## Escherichia coli rplV Large ribosomal subunit protein uL22 [P61175]

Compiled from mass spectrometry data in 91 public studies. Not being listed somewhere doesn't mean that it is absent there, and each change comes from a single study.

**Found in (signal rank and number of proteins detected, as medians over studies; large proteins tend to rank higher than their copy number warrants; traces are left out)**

cultured cells (Escherichia coli with Escherichia virus T7) — no. 34 of 2700 (1 study)
cultured cells (Escherichia coli with Escherichia phage hildybeyeler) — no. 34 of 2400 (1 study)
cultured cells (Escherichia coli with Eggerthella lenta) — no. 31 of 1300 (1 study)
cultured cells — no. 74 of 1600 (72 studies, middle half 42 to 140)
biofilm — no. 100 of 2100 (2 studies, 100 to 110)
cultured cells (Escherichia coli with Piromyces finnis) — no. 120 of 1600 (1 study)
adhered cells — no. 130 of 1000 (1 study)
SNU-C5 cells (Homo sapiens with Escherichia coli) — no. 4200 of 9100 (1 study)

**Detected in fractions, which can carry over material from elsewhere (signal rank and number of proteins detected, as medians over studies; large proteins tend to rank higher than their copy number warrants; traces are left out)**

cultured cells, 50S ribosomal subunits — no. 4 of 560 (1 study)
cultured cells, 50S ribosomal particles — no. 9 of 860 (1 study)
cultured cells, 40S particles — no. 14 of 1000 (1 study)
cultured cells, soluble high molecular weight fraction — no. 20 of 1800 (1 study)
cultured cells, soluble fraction — no. 27 of 2100 (1 study)
cultured cells, insoluble fraction — no. 42 of 1500 (4 studies, 21 to 70)
cultured cells, extracellular vesicles — no. 32 of 660 (2 studies, 21 to 43)
cultured cells, OOPS interphase — no. 42 of 1100 (1 study)
cultured cells, Tris-soluble fraction — no. 41 of 830 (1 study)
cultured cells, ribosomes — no. 33 of 460 (2 studies, 27 to 39)
cultured cells, membrane vesicles, gradient fraction 6 — no. 93 of 2000 (1 study)
cultured cells, Tris/Triton X-100-soluble fraction — no. 67 of 820 (1 study)
cultured cells, membrane vesicles, gradient fraction 10 — no. 81 of 1100 (1 study)
cultured cells, membrane vesicles, gradient fraction 5 — no. 110 of 2000 (1 study)
cultured cells, membrane vesicles, gradient fraction 11 — no. 110 of 1900 (1 study)
cultured cells, membrane vesicles, gradient fraction 4 — no. 120 of 2000 (1 study)
cultured cells, membranes — no. 120 of 1600 (2 studies, 73 to 170)
cultured cells, membrane vesicles, gradient fraction 7 — no. 140 of 2000 (1 study)
cultured cells, membrane vesicles — no. 130 of 1500 (1 study)
cultured cells, membrane vesicles, gradient fraction 8 — no. 160 of 2000 (1 study)
cultured cells, membrane vesicles, gradient fraction 3 — no. 180 of 1600 (1 study)
colony biofilm, outer membrane and extracellular matrix — no. 120 of 610 (1 study)
cultured cells, Tris/SDS-soluble fraction — no. 140 of 650 (1 study)
cultured cells, inclusion bodies — no. 180 of 1100 (1 study)

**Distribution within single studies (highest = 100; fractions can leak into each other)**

fractions of cultured cells: Tris/Triton X-100-soluble fraction 100, Tris-soluble fraction 87, Tris/SDS-soluble fraction 40

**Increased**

soft HA gel (44 Pa) vs stiffer HA gel (2 kPa) [Escherichia coli K-12 cells adhered for 3 h to hyaluronic acid hydrogels]: 3.8-fold (n=3)
periplasmic hGH production (DsbA signal peptide) vs empty vector [Escherichia coli W3110 Δrha cells carrying a rhamnose-inducible expression vector, grown in LB]: 1.9-fold (n=3)
periplasmic hGH production (OmpA signal peptide) vs empty vector [Escherichia coli W3110 Δrha cells carrying a rhamnose-inducible expression vector, grown in LB]: 3-fold (n=3)
90 min outgrowth vs stationary phase (0 min) [Escherichia coli K-12 cells growing in LB]: 2.8-fold (n=2)
corramycin (0.125x MIC) vs DMSO [Escherichia coli ATCC 25922 cells grown in LB to early stationary phase]: 1.5-fold (n=4)
lyophilized vs flash-frozen cell pellets before bead-beating [cultured Escherichia coli K-12 MG1655 cells grown in LB broth]: 2.3-fold (n=5)
EPEC-0 infection (2 h) vs uninfected [human SNU-C5 colorectal cancer cells]: 16-fold (n=2)
EPEC-1 infection (2 h) vs uninfected [human SNU-C5 colorectal cancer cells]: 87-fold (n=2)
EPEC-2 infection (2 h) vs uninfected [human SNU-C5 colorectal cancer cells]: 64-fold (n=2)
EPEC-1 TirAA infection (2 h) vs uninfected [human SNU-C5 colorectal cancer cells]: 100-fold (n=2)

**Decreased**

nanopillar surface NW-850-5 vs smooth titanium control surface [Escherichia coli K12 cells recovered from titanium discs after 24 h]: 1.5-fold (n=3)
20S particles vs 30S particles, both in rneΔMTS strain [20S particles from sucrose gradients of Escherichia coli K-12 cells vs 30S ribosomal particles from sucrose gradients of Escherichia coli K-12 cells]: 5.1-fold (n=3)
40S particles vs 50S particles, both in rneΔMTS strain [40S particles from sucrose gradients of Escherichia coli K-12 cells vs 50S ribosomal particles from sucrose gradients of Escherichia coli K-12 cells]: 2.7-fold (n=4)
RNase digestion vs no RNase [OOPS interphase (protein-RNA adducts) from UV-cross-linked Escherichia coli cells]: 1.6-fold (n=4)
tusA deletion vs wild type [Escherichia coli BW25113 cells grown anaerobically in LB with nitrate]: 1.8-fold (n=3)
mnmA deletion vs wild type [Escherichia coli BW25113 cells grown anaerobically in LB with nitrate]: 1.5-fold (n=3)
evolved K4Me2 vs K4e parental strain, during mevalonate production [engineered formatotrophic Escherichia coli K4 strains carrying the mevalonate pathway plasmid]: 1.9-fold (n=4)
evolved K4Me2 vs K4e parental strain [engineered formatotrophic Escherichia coli K4 strains]: 1.7-fold (n=3)
strain LY177 vs strain BW25113, both in glucose [Escherichia coli cells grown in M9 minimal medium]: 1.6-fold (n=3)
evolved clones after 18 rounds of adaptive evolution vs starting unevolved strain [engineered fermentation-deficient Escherichia coli CM15 strain expressing the rBOX fatty-alcohol pathway, grown on glucose in M9 medium]: 1.7-fold (n=3)

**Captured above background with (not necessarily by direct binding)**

RpoB-SPA pull-down vs untagged K12 mock pull-down [anti-FLAG pull-downs from Escherichia coli K12 lysate with TEV elution]: 2.2-fold (n=3, technical repeats)
Resc4 pull-down vs column without bait [soluble lysate of Escherichia coli on Ni-NTA columns]: 14-fold (n=2)
DXPS-ABP 1 adduct pull-down vs biotin control [pull-downs from Escherichia coli MG1655 lysate with immobilized DXPS-ABP 1 adducts]: 2.1-fold (n=3, technical repeats)

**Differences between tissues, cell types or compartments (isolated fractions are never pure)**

Tris/Triton X-100-soluble fraction vs Tris-soluble fraction [Escherichia coli K-12 MG1655 cells grown in LB to early stationary phase]: 1.7-fold higher (n=3)
Tris/SDS-soluble fraction vs Tris-soluble fraction [Escherichia coli K-12 MG1655 cells grown in LB to early stationary phase]: 2.2-fold lower (n=3)
outer membrane vesicles vs parent whole bacteria [Escherichia coli cultured cells]: 5.6-fold higher (n=3)